Title: FAP160, Diphosphoinositol Pentakisphosphate Kinase___(1 of 2) 2.7.4.24 - Diphosphoinositol-pentakisphosphate kinase / PP-IP(5) kinase in Chlamydomonas reinhardtii [CHLRE_03g185500v5]

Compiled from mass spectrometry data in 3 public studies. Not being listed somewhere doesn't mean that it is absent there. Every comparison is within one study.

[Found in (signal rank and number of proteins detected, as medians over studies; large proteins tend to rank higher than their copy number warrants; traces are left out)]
- cultured cells | no. 1900 of 3000 (3 studies, 1200 to 2000)

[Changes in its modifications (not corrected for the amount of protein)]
- S1528 phosphorylation (CHLRE_03g185500v5): high light for 24 h vs normal light, in Chlamydomonas reinhardtii cells grown photoautotrophically in TP medium (strains CC-124, CC-125 and CC-4375 IFT46::YFP): 1.8-fold lower (n=12)
- S952 phosphorylation (CHLRE_03g185500v5): high light for 24 h vs normal light, in Chlamydomonas reinhardtii cells grown photoautotrophically in TP medium (strains CC-124, CC-125 and CC-4375 IFT46::YFP): 2.7-fold higher (n=12)